# Rattus norvegicus Dusp15 – Dual specificity protein phosphatase 15

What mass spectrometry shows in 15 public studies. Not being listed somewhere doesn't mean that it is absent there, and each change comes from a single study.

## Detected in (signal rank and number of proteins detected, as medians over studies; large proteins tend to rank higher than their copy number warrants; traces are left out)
* trigeminal ganglion — no. 840 of 4800 (1 study)
* spinal cord — no. 1600 of 5500 (4 studies, 1400 to 2400)
* cerebellar white matter — no. 2000 of 4900 (1 study)
* cochlea — no. 1400 of 2000 (1 study)
* brain — no. 2000 of 3500 (3 studies, 1900 to 3200)
* hippocampus — no. 3100 of 8000 (3 studies, 2100 to 4200)
* frontal cortex — no. 3000 of 5800 (2 studies, 1600 to 4500)

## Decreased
* NHE6 knockout vs wild type — hippocampus of 8.5-month-old male rats — 1.6x (n=7)